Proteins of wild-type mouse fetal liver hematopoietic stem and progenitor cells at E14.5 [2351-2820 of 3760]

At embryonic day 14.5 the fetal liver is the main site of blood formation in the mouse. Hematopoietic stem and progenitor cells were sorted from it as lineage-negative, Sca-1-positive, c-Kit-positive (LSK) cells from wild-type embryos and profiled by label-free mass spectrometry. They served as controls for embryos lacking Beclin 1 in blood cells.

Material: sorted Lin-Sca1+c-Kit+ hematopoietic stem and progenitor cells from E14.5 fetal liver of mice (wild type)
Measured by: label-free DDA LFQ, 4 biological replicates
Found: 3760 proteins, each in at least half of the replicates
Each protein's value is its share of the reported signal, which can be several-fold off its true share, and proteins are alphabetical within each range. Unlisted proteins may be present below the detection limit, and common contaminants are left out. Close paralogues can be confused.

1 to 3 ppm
Gene,Protein name
Aak1,AP2-associated protein kinase 1
Abcf1,ATP-binding cassette sub-family F member 1
Acaa1b,"3-ketoacyl-CoA thiolase B, peroxisomal"
Acad8,"Isobutyryl-CoA dehydrogenase, mitochondrial"
Acsf3,"Malonate--CoA ligase ACSF3, mitochondrial"
Acsl3,Fatty acid CoA ligase Acsl3
Actr1b,Beta-centractin
Ada,Adenosine deaminase
Adam17,Disintegrin and metalloproteinase domain-containing protein 17
Adi1,Acireductone dioxygenase
Adnp,Activity-dependent neuroprotector homeobox protein
Ahcyl1,S-adenosylhomocysteine hydrolase-like protein 1
Akap13,A-kinase anchor protein 13
Akr1c13,Aldo-keto reductase family 1 member C13
Aldh6a1,"Methylmalonate-semialdehyde/malonate-semialdehyde dehydrogenase [acylating], mitochondrial"
Alg2,"Alpha-1,3/1,6-mannosyltransferase ALG2"
Anapc1,Anaphase-promoting complex subunit 1
Anapc2,Anaphase-promoting complex subunit 2
Ankrd10,Ankyrin repeat domain-containing protein 10
Ankrd28,Serine/threonine-protein phosphatase 6 regulatory ankyrin repeat subunit A
Anks1a,Ankyrin repeat and SAM domain-containing protein 1A
Arg1,Arginase-1
Arhgap1,Rho GTPase-activating protein 1
Arhgap17,Rho GTPase-activating protein 17
Arid1a,AT-rich interactive domain-containing protein 1A
Arid3a,AT-rich interactive domain-containing protein 3A
Arid4a,AT-rich interactive domain-containing protein 4A
Arih1,E3 ubiquitin-protein ligase ARIH1
Arl3,ADP-ribosylation factor-like protein 3
Arl6ip1,ADP-ribosylation factor-like protein 6-interacting protein 1
Arl6ip5,PRA1 family protein 3
Arl8b,ADP-ribosylation factor-like protein 8B
Arpc5l,Actin-related protein 2/3 complex subunit 5-like protein
Arpp19,cAMP-regulated phosphoprotein 19
Ascc3,Activating signal cointegrator 1 complex subunit 3
Ash2l,Set1/Ash2 histone methyltransferase complex subunit ASH2
Asl,Argininosuccinate lyase
Atad1,Outer mitochondrial transmembrane helix translocase
Atad2,ATPase family AAA domain-containing protein 2
Atp13a1,Endoplasmic reticulum transmembrane helix translocase
Atp2b4,Plasma membrane calcium-transporting ATPase 4
Atp6v1c1,V-type proton ATPase subunit C 1
Bag5,BAG family molecular chaperone regulator 5
Bcat1,"Branched-chain-amino-acid aminotransferase, cytosolic"
Bccip,BRCA2 and CDKN1A-interacting protein
Bfar,Bifunctional apoptosis regulator
Birc6,Dual E2 ubiquitin-conjugating enzyme/E3 ubiquitin-protein ligase BIRC6
Bod1l,Biorientation of chromosomes in cell division protein 1-like 1
Brd4,Bromodomain-containing protein 4
Brk1,Protein BRICK1
Bsg,Basigin
Bysl,Bystin
C3,Complement C3
Calcrl,Calcitonin gene-related peptide type 1 receptor
Camk2d,Calcium/calmodulin-dependent protein kinase type II subunit delta
Capn2,Calpain-2 catalytic subunit
Capns1/Capns2,Calpain small subunit 1
Casp6,Caspase-6
Cbl,E3 ubiquitin-protein ligase CBL
Ccdc51,Mitochondrial potassium channel
Ccnd3,G1/S-specific cyclin-D3
Ccnh,Cyclin-H
Ccz1,Vacuolar fusion protein CCZ1 homolog
Cdc16,Cell division cycle protein 16 homolog
Cdc73,Parafibromin
Cdk5rap1,Mitochondrial tRNA methylthiotransferase CDK5RAP1
Cdr2l,Cerebellar degeneration-related protein 2-like
Cenpk,Centromere protein K
Cep131,Centrosomal protein of 131 kDa
Cep152,Centrosomal protein of 152 kDa
Cep43,Centrosomal protein 43
Cep85,Centrosomal protein of 85 kDa
Ces1d,Carboxylesterase 1D
Chaf1b,Chromatin assembly factor 1 subunit B
Chmp1a,Charged multivesicular body protein 1a
Chmp3,Charged multivesicular body protein 3
Chp1,Calcineurin B homologous protein 1
Chst14,Carbohydrate sulfotransferase 14
Ciapin1,Anamorsin
Cisd1,CDGSH iron-sulfur domain-containing protein 1
Ckm,Creatine kinase M-type
Clip1,CAP-Gly domain-containing linker protein 1
Clpx,"ATP-dependent clpX-like chaperone, mitochondrial"
Cnot11,CCR4-NOT transcription complex subunit 11
Cnot8,CCR4-NOT transcription complex subunit 8
Cog5,Conserved oligomeric Golgi complex subunit 5
Cops7b,COP9 signalosome complex subunit 7b
Cpq,Carboxypeptidase Q
Cpsf2,Cleavage and polyadenylation specificity factor subunit 2
Cpsf3,Cleavage and polyadenylation specificity factor subunit 3
Cpt2,"Carnitine O-palmitoyltransferase 2, mitochondrial"
Crat,Carnitine O-acetyltransferase
Crk,Adapter molecule crk
Crkl,Crk-like protein
Csk,Tyrosine-protein kinase CSK
Cst7,Cystatin-F
Cstf1,Cleavage stimulation factor subunit 1
Ctr9,RNA polymerase-associated protein CTR9 homolog
Ctsl,Procathepsin L
Cul4a,Cullin-4A
Cyfip1,Cytoplasmic FMR1-interacting protein 1
Cyp2c40,Cytochrome P450 2C40
Dap3,Small ribosomal subunit protein mS29
Dapp1,Dual adapter for phosphotyrosine and 3-phosphotyrosine and 3-phosphoinositide
Dcaf7,DDB1- and CUL4-associated factor 7
Ddx24,ATP-dependent RNA helicase DDX24
Ddx27,Probable ATP-dependent RNA helicase DDX27
Ddx56,Probable ATP-dependent RNA helicase DDX56
Dgcr8,Microprocessor complex subunit DGCR8
Dgkz,Diacylglycerol kinase zeta
Dna2,DNA replication ATP-dependent helicase/nuclease DNA2
Dnajc3,DnaJ homolog subfamily C member 3
Dnlz,DNL-type zinc finger protein
Dnm3,Dynamin-3
Dsp,Desmoplakin
Dtd1,D-aminoacyl-tRNA deacylase 1
Dtymk,Thymidylate kinase
Dusp3,Dual specificity protein phosphatase 3
Echdc1,Ethylmalonyl-CoA decarboxylase
Edc3,Enhancer of mRNA-decapping protein 3
Eef2k,Eukaryotic elongation factor 2 kinase
Eef2kmt,Protein-lysine N-methyltransferase EEF2KMT
Eif2ak2,"Interferon-induced, double-stranded RNA-activated protein kinase"
Eif2b4,Translation initiation factor eIF2B subunit delta
Eif2b5,Translation initiation factor eIF2B subunit epsilon
Eif3e,Eukaryotic translation initiation factor 3 subunit E
Elmo3,Engulfment and cell motility protein 3
Eloc,Elongin-C
Elp2,Elongator complex protein 2
Emb,Embigin
Emc2,ER membrane protein complex subunit 2
Emc7,Endoplasmic reticulum membrane protein complex subunit 7
Epb41l2,Band 4.1-like protein 2
Ercc6l,DNA excision repair protein ERCC-6-like
Ergic1,Endoplasmic reticulum-Golgi intermediate compartment protein 1
Etfdh,"Electron transfer flavoprotein-ubiquinone oxidoreductase, mitochondrial"
Ethe1,"Persulfide dioxygenase ETHE1, mitochondrial"
Exosc10,Exosome complex component 10
Exosc8,Exosome complex component RRP43
Faf2,FAS-associated factor 2
Fam98a,Protein FAM98A
Far1,Fatty acyl-CoA reductase 1
Fhod1,FH1/FH2 domain-containing protein 1
Fkbp10,Peptidyl-prolyl cis-trans isomerase FKBP10
Fkbp5,Peptidyl-prolyl cis-trans isomerase FKBP5
Fkbp9,Peptidyl-prolyl cis-trans isomerase FKBP9
Flii,Protein flightless-1 homolog
Flot1,Flotillin-1
Flt1,Vascular endothelial growth factor receptor 1
Fmo4,Dimethylaniline monooxygenase [N-oxide-forming] 4
Fmod,Fibromodulin
Fut11,GDP-fucose protein O-fucosyltransferase 4
Fyttd1,UAP56-interacting factor
G3bp2,Ras GTPase-activating protein-binding protein 2
Gadd45gip1,Large ribosomal subunit protein mL64
Galnt2,Polypeptide N-acetylgalactosaminyltransferase 2
Gatad2a,Transcriptional repressor p66 alpha
Gclc,Glutamate--cysteine ligase catalytic subunit
Gfpt1,Glutamine--fructose-6-phosphate aminotransferase [isomerizing] 1
Gfus,GDP-L-fucose synthase
Gid8,Glucose-induced degradation protein 8 homolog
Glul,Glutamine synthetase
Gmppb,Mannose-1-phosphate guanylyltransferase catalytic subunit beta
Gnai3,Guanine nucleotide-binding protein G(i) subunit alpha-3
Gpaa1,GPI-anchor transamidase component GPAA1
Gpd1,"Glycerol-3-phosphate dehydrogenase [NAD(+)], cytoplasmic"
Gpd1l,Glycerol-3-phosphate dehydrogenase 1-like protein
Gpd2,"Glycerol-3-phosphate dehydrogenase, mitochondrial"
Gps1,COP9 signalosome complex subunit 1
Grsf1,G-rich sequence factor 1
Gsr,"Glutathione reductase, mitochondrial"
Gstm1,Glutathione S-transferase Mu 1
Gstz1,Maleylacetoacetate isomerase
Gtf3c1,General transcription factor 3C polypeptide 1
Gtpbp4,GTP-binding protein 4
Gucy2c,Guanylyl cyclase C
Haus1,HAUS augmin-like complex subunit 1
Haus2,HAUS augmin-like complex subunit 2
Hdhd2,Haloacid dehalogenase-like hydrolase domain-containing protein 2
Hectd1,E3 ubiquitin-protein ligase HECTD1
Hexa,Beta-hexosaminidase subunit alpha
Hibch,"3-hydroxyisobutyryl-CoA hydrolase, mitochondrial"
Hltf,Helicase-like transcription factor
Hpcal1,Hippocalcin-like protein 1
Hypk,Huntingtin-interacting protein K
Iah1,Isoamyl acetate-hydrolyzing esterase 1 homolog
Ik,Protein Red
Ikbkg,NF-kappa-B essential modulator
Inpp5b,"Type II inositol 1,4,5-trisphosphate 5-phosphatase"
Ints9,Integrator complex subunit 9
Irf2bp1,Interferon regulatory factor 2-binding protein 1
Irf3,Interferon regulatory factor 3
Itga4,Integrin alpha-4
Itgam,Integrin alpha-M
Itgb1bp1,Integrin beta-1-binding protein 1
Itgb2,Integrin beta-2
Itpr3,"Inositol 1,4,5-trisphosphate-gated calcium channel ITPR3"
Kat7,Histone acetyltransferase KAT7
Kif18b,Kinesin-like protein KIF18B
Kif1c,Kinesin-like protein KIF1C
Kif22,Kinesin-like protein KIF22
Kif4,Chromosome-associated kinesin KIF4
Klc1,Kinesin light chain 1
Klc4,Kinesin light chain 4
Kpna6,Importin subunit alpha-7
Lancl2,LanC-like protein 2
Larp4,La-related protein 4
Letmd1,LETM1 domain-containing protein 1
Llgl2,LLGL scribble cell polarity complex component 2
Lpcat1,Lysophosphatidylcholine acyltransferase 1
Lpin2,Phosphatidate phosphatase LPIN2
Lrch4,Leucine-rich repeat and calponin homology domain-containing protein 4
Lrp1,Prolow-density lipoprotein receptor-related protein 1
Lsm8,U6 snRNA-associated Sm-like protein LSm8
Lyrm4,LYR motif-containing protein 4
Mafg,Transcription factor MafG
Magoh/Magohb,Protein mago nashi homolog
Man2a1,Alpha-mannosidase 2
Man2b1,Lysosomal alpha-mannosidase
Maoa,Amine oxidase [flavin-containing] A
Map3k20,Mitogen-activated protein kinase kinase kinase 20
Map4k4,Mitogen-activated protein kinase kinase kinase kinase 4
Mapkapk5,MAP kinase-activated protein kinase 5
Mavs,Mitochondrial antiviral-signaling protein
Mecp2,Methyl-CpG-binding protein 2
Med24,Mediator of RNA polymerase II transcription subunit 24
Mesd,LRP chaperone MESD
Mettl16,RNA N(6)-adenosine-methyltransferase METTL16
Mfge8,Lactadherin
Mfsd10,Major facilitator superfamily domain-containing protein 10
Mgme1,Mitochondrial genome maintenance exonuclease 1
Mipep,Mitochondrial intermediate peptidase
Mix23,Protein MIX23
Mmut,"Methylmalonyl-CoA mutase, mitochondrial"
Morf4l2,Mortality factor 4-like protein 2
Mrpl19,Large ribosomal subunit protein bL19m
Mrpl40,Large ribosomal subunit protein mL40
Mrpl49,Large ribosomal subunit protein mL49
Mrps16,Small ribosomal subunit protein bS16m
Mrps30,Large ribosomal subunit protein mL65
Mrrf,"Ribosome-recycling factor, mitochondrial"
Mterf3,"Transcription termination factor 3, mitochondrial"
Mtf2,Metal-response element-binding transcription factor 2
Mtx2,Metaxin-2
Myef2,Myelin expression factor 2
Myh7,Myosin-7
Naa16,"N-alpha-acetyltransferase 16, NatA auxiliary subunit"
Nae1,NEDD8-activating enzyme E1 regulatory subunit
Naf1,H/ACA ribonucleoprotein complex non-core subunit NAF1
Nans,N-acetylneuraminate-9-phosphate synthase
Ncapg2,Condensin-2 complex subunit G2
Ncbp1,Nuclear cap-binding protein subunit 1
Ncbp3,Nuclear cap-binding protein subunit 3
Ndufa12,NADH dehydrogenase [ubiquinone] 1 alpha subcomplex subunit 12
Ndufs2,"NADH dehydrogenase [ubiquinone] iron-sulfur protein 2, mitochondrial"
Nek9,Serine/threonine-protein kinase Nek9
Nelfcd,Negative elongation factor D
Nepro,Nucleolus and neural progenitor protein
Nes,Nestin
Neu3,Sialidase-3
Ngly1,Peptide-N(4)-(N-acetyl-beta-glucosaminyl)asparagine amidase
Niban2,Protein Niban 2
Nipsnap2,Protein NipSnap homolog 2
Nme7,Nucleoside diphosphate kinase homolog 7
Nmi,N-myc-interactor
Nob1,RNA-binding protein NOB1
Nsl1,Kinetochore-associated protein NSL1 homolog
Nt5c3a,Cytosolic 5'-nucleotidase 3A
Nt5c3b,7-methylguanosine phosphate-specific 5'-nucleotidase
Nubp2,Cytosolic Fe-S cluster assembly factor NUBP2
Nup37,Nucleoporin Nup37
Oasl2,2'-5'-oligoadenylate synthase-like protein 2
Oga,Protein O-GlcNAcase
Orc1,Origin recognition complex subunit 1
P01630,Ig kappa chain V-II region 7S34.1
Paox,Peroxisomal N(1)-acetyl-spermine/spermidine oxidase
Papola,Poly(A) polymerase alpha
Pc,"Pyruvate carboxylase, mitochondrial"
Pcca,"Propionyl-CoA carboxylase alpha chain, mitochondrial"
Pcm1,Pericentriolar material 1 protein
Pcyox1l,Prenylcysteine oxidase 1-like
Pdcd10,Programmed cell death protein 10
Pdcd11,Protein RRP5 homolog
Pdk1,"[Pyruvate dehydrogenase (acetyl-transferring)] kinase isozyme 1, mitochondrial"
Pdlim5,PDZ and LIM domain protein 5
Pecr,Peroxisomal trans-2-enoyl-CoA reductase
Pelp1,"Proline-, glutamic acid- and leucine-rich protein 1"
Pes1,Pescadillo homolog
Pgam5,"Serine/threonine-protein phosphatase PGAM5, mitochondrial"
Pgm2,Phosphopentomutase
Pgp,Glycerol-3-phosphate phosphatase
Phf2,Lysine-specific demethylase PHF2
Phip,PH-interacting protein
Pigq,Phosphatidylinositol N-acetylglucosaminyltransferase subunit Q
Pigs,GPI-anchor transamidase component PIGS
Pigu,GPI-anchor transamidase component PIGU
Pkn1,Serine/threonine-protein kinase N1
Plcb3,"1-phosphatidylinositol 4,5-bisphosphate phosphodiesterase beta-3"
Plekho1,Pleckstrin homology domain-containing family O member 1
Pml,Protein PML
Pmpcb,Mitochondrial-processing peptidase subunit beta
Pnpt1,"Polyribonucleotide nucleotidyltransferase 1, mitochondrial"
Pold1,DNA polymerase delta catalytic subunit
Pold3,DNA polymerase delta subunit 3
Poldip3,Polymerase delta-interacting protein 3
Polr1c,DNA-directed RNA polymerases I and III subunit RPAC1
Pon3,Serum paraoxonase/lactonase 3
Ppfibp2,Liprin-beta-2
Ppie,Peptidyl-prolyl cis-trans isomerase E
Ppm1a,Protein phosphatase 1A
Ppox,Protoporphyrinogen oxidase
Ppp1r14b,Protein phosphatase 1 regulatory subunit 14B
Ppp2r1b,Serine/threonine-protein phosphatase 2A 65 kDa regulatory subunit A beta isoform
Ppt1,Palmitoyl-protein thioesterase 1
Prcp,Lysosomal Pro-X carboxypeptidase
Prkd2,Serine/threonine-protein kinase D2
Prkra,Interferon-inducible double-stranded RNA-dependent protein kinase activator A
Prp4k,Serine/threonine-protein kinase PRP4 homolog
Prpf3,U4/U6 small nuclear ribonucleoprotein Prp3
Prpf38b,Pre-mRNA-splicing factor 38B
Prpf6,Pre-mRNA-processing factor 6
Prpsap1,Phosphoribosyl pyrophosphate synthase-associated protein 1
Prrc2c,Protein PRRC2C
Prxl2a,Peroxiredoxin-like 2A
Psmb9,Proteasome subunit beta type-9
Psmf1,Proteasome inhibitor PI31 subunit
Psmg2,Proteasome assembly chaperone 2
Psmg3,Proteasome assembly chaperone 3
Psph,Phosphoserine phosphatase
Pter,N-acetyltaurine hydrolase
Ptgr2,Prostaglandin reductase 2
Ptk2,Focal adhesion kinase 1
Ptpn1,Tyrosine-protein phosphatase non-receptor type 1
Ptpn12,Tyrosine-protein phosphatase non-receptor type 12
Pusl1,tRNA pseudouridine synthase-like 1
Pwwp3a,PWWP domain-containing DNA repair factor 3A
Pym1,Partner of Y14 and mago
Q9D937,Uncharacterized protein C11orf98 homolog
Qki,KH domain-containing RNA-binding protein QKI
Qtrt2,Queuine tRNA-ribosyltransferase accessory subunit 2
Rab27a,Ras-related protein Rab-27A
Rab3gap2,Rab3 GTPase-activating protein non-catalytic subunit
Rab9a,Ras-related protein Rab-9A
Rabep2,Rab GTPase-binding effector protein 2
Rai1,Retinoic acid-induced protein 1
Rap1a,Ras-related protein Rap-1A
Rap1gds1,Rap1 GTPase-GDP dissociation stimulator 1
Rap2b,Ras-related protein Rap-2b
Rasal3,RAS protein activator like-3
Rasip1,Ras-interacting protein 1
Raver1,Ribonucleoprotein PTB-binding 1
Rbbp5,Retinoblastoma-binding protein 5
Rbm12,RNA-binding protein 12
Rbm5,RNA-binding protein 5
Rbm8a,RNA-binding protein 8A
Rbpms,RNA-binding protein with multiple splicing
Rcor1,REST corepressor 1
Relch,RAB11-binding protein RELCH
Rfc2,Replication factor C subunit 2
Rhot2,Mitochondrial Rho GTPase 2
Rin3,Ras and Rab interactor 3
Rnaset2a,Ribonuclease T2-A
Rnf180,E3 ubiquitin-protein ligase RNF180
Rnf40,E3 ubiquitin-protein ligase BRE1B
Rnpep,Aminopeptidase B
Rpap3,RNA polymerase II-associated protein 3
Rrp1b,Ribosomal RNA processing protein 1 homolog B
Rrp9,U3 small nucleolar RNA-interacting protein 2
Samm50,Sorting and assembly machinery component 50 homolog
Sars2,"Serine--tRNA ligase, mitochondrial"
Sart1,U4/U6.U5 tri-snRNP-associated protein 1
Scaf4,SR-related and CTD-associated factor 4
Scnm1,Sodium channel modifier 1
Sdad1,Protein SDA1 homolog
Sds,L-serine dehydratase/L-threonine deaminase
Sec31a,Protein transport protein Sec31A
Septin5,Septin-5
Setd1a,Histone-lysine N-methyltransferase SETD1A
Sfxn3,Sideroflexin-3
Sh3bp1,SH3 domain-binding protein 1
Sirt1,NAD-dependent protein deacetylase sirtuin-1
Slc16a1,Monocarboxylate transporter 1
Slc25a1,"Tricarboxylate transport protein, mitochondrial"
Slc25a22,Mitochondrial glutamate carrier 1
Slc27a2,Long-chain fatty acid transport protein 2
Slfn9,Schlafen family member 9
Smad1/Smad5,Mothers against decapentaplegic homolog 1
Smap2,Stromal membrane-associated protein 2
Smarcd1,SWI/SNF-related matrix-associated actin-dependent regulator of chromatin subfamily D member 1
Smc1a,Structural maintenance of chromosomes protein 1A
Smchd1,Structural maintenance of chromosomes flexible hinge domain-containing protein 1
Smyd5,Protein-lysine N-trimethyltransferase SMYD5
Snrpb2,U2 small nuclear ribonucleoprotein B''
Snx12,Sorting nexin-12
Snx27,Sorting nexin-27
Spice1,Spindle and centriole-associated protein 1
Spta1,"Spectrin alpha chain, erythrocytic 1"
Sptb,"Spectrin beta chain, erythrocytic"
Srek1,Splicing regulatory glutamine/lysine-rich protein 1
Sri,Sorcin
Srp19,Signal recognition particle 19 kDa protein
Srsf4,Serine/arginine-rich splicing factor 4
Stag2,Cohesin subunit SA-2
Stat5a,Signal transducer and activator of transcription 5A
Stk4,Serine/threonine-protein kinase 4
Stx7,Syntaxin-7
Sucla2,"Succinate--CoA ligase [ADP-forming] subunit beta, mitochondrial"
Supt5h,Transcription elongation factor SPT5
Surf1,Surfeit locus protein 1
Tacc3,Transforming acidic coiled-coil-containing protein 3
Taco1,Translational activator of cytochrome c oxidase 1
Tbc1d13,TBC1 domain family member 13
Tbcc,Tubulin-specific chaperone C
Tcf3,Transcription factor E2-alpha
Tfip11,Tuftelin-interacting protein 11
Tfr2,Transferrin receptor protein 2
Tgfbr3,Transforming growth factor beta receptor type 3
Thoc1,THO complex subunit 1
Thoc5,THO complex subunit 5 homolog
Thop1,Thimet oligopeptidase
Timm29,Mitochondrial import inner membrane translocase subunit Tim29
Tjp2,Tight junction protein 2
Tkfc,Triokinase/FMN cyclase
Tlr3,Toll-like receptor 3
Tmem165,Putative divalent cation/proton antiporter TMEM165
Tmx4,Thioredoxin-related transmembrane protein 4
Tnip1,TNFAIP3-interacting protein 1
Tnpo2,Transportin-2
Tox4,TOX high mobility group box family member 4
Tpd52,Tumor protein D52
Trappc6b,Trafficking protein particle complex subunit 6B
Tsc22d4,TSC22 domain family protein 4
Tsn,Translin
Ttc38,Tetratricopeptide repeat protein 38
Ttll12,Tubulin--tyrosine ligase-like protein 12
Tubb2b,Tubulin beta-2B chain
Tut7,Terminal uridylyltransferase 7
Ubap2,Ubiquitin-associated protein 2
Ube2o,(E3-independent) E2 ubiquitin-conjugating enzyme UBE2O
Ubr5,E3 ubiquitin-protein ligase UBR5
Uckl1,Uridine-cytidine kinase-like 1
Ufc1,Ubiquitin-fold modifier-conjugating enzyme 1
Ufl1,E3 UFM1-protein ligase 1
Ugdh,UDP-glucose 6-dehydrogenase
Ugp2,UTP--glucose-1-phosphate uridylyltransferase
Uhrf2,E3 ubiquitin-protein ligase UHRF2
Upb1,Beta-ureidopropionase
Uso1,General vesicular transport factor p115
Usp3,Ubiquitin carboxyl-terminal hydrolase 3
Utp14a,U3 small nucleolar RNA-associated protein 14 homolog A
Utp15,U3 small nucleolar RNA-associated protein 15 homolog
Vav1,Proto-oncogene vav
Vcam1,Vascular cell adhesion protein 1
Vps13a,Intermembrane lipid transfer protein VPS13A
Vps26c,Vacuolar protein sorting-associated protein 26C
Vps36,Vacuolar protein-sorting-associated protein 36
Vps52,Vacuolar protein sorting-associated protein 52 homolog
Vrk2,Serine/threonine-protein kinase VRK2
Vta1,Vacuolar protein sorting-associated protein VTA1 homolog
Was,Actin nucleation-promoting factor WAS
Wdr3,WD repeat-containing protein 3
Whr1,Winged helix repair factor 1
Wiz,Protein Wiz
Wrap73,WD repeat-containing protein WRAP73
Xab2,Pre-mRNA-splicing factor SYF1
Xpo5,Exportin-5
Yars1,"Tyrosine--tRNA ligase, cytoplasmic"
Zbtb8os,Protein archease
Zfr,Zinc finger RNA-binding protein
Zswim7,Zinc finger SWIM domain-containing protein 7